# Human blood plasma lipids 2 h after a control-fat meal versus fasting

Healthy adults ate a test meal made with a control fat blend of corn, safflower, sunflower and olive oils, and blood plasma taken 2 h later was compared with plasma from the same people just before the meal. Lipids were measured by reversed-phase LC with positive-mode electrospray mass spectrometry against class-specific internal standards. Dietary fat reaches the blood mostly as triacylglycerols carried in chylomicrons.

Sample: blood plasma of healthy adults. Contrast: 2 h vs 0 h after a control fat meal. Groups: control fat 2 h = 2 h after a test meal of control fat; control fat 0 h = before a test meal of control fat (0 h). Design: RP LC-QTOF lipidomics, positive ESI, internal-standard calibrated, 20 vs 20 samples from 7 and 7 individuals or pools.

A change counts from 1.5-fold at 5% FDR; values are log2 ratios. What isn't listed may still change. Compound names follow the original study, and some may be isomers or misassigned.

Of 198 compounds tested, 30 were higher and none lower in “control fat 2 h” than in “control fat 0 h”.

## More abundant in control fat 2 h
• TG 44:2 — +4.7, 20/20 agree
• TG 42:1 — +4.3, 20/20 agree
• TG 40:0 — +4.2, 20/20 agree
• TG 46:2 — +4.1, 20/20 agree
• TG 42:2 — +4.0, 20/20 agree
• TG 48:4 — +4.0, 20/20 agree
• TG 42:0 — +3.8, 20/20 agree
• TG 44:1 — +3.7, 20/20 agree
• TG 60:2 — +3.6, 19/19 agree
• TG 56:1 — +3.4, 20/20 agree
• TG 44:0 — +3.4, 20/20 agree
• TG 46:1 — +3.4, 20/20 agree
• TG 48:3 — +3.1, 20/20 agree
• TG 48:5 — +3.0, 20/20 agree
• TG 58:2 — +2.9, 20/20 agree
• TG 46:3 — +2.8, 20/20 agree
• TG 56:2 — +2.3, 20/20 agree
• TG 58:3 — +2.2, 19/20 agree
• TG 60:3 — +2.0, 19/20 agree
• TG 54:6 — +1.8, 20/20 agree
• TG 48:2 — +1.7, 20/20 agree
• TG 46:0 — +1.7, 20/20 agree
• TG 54:1 — +1.6, 20/20 agree
• TG 54:5 — +1.5, 20/20 agree
• TG 56:3 — +1.4, 20/20 agree
• TG 54:4 — +1.2, 20/20 agree
• TG 54:2 — +1.2, 20/20 agree
• PE 36:2 — +1.2, 20/20 agree
• TG 54:3 — +1.0, 20/20 agree
• TG 52:1 — +0.9, 20/20 agree

All of the changes are increases, and nearly all are triacylglycerols, as expected for fat absorption. The largest rises are in short, mostly saturated species (TG 40:0 to 46:2), whereas the TG 54 species typical of the vegetable oils increase only a few fold. A similar rise follows the GLA-rich meal, so this is a general response to eating rather than to this particular fat. The 20 samples per group are repeat test days from 7 individuals.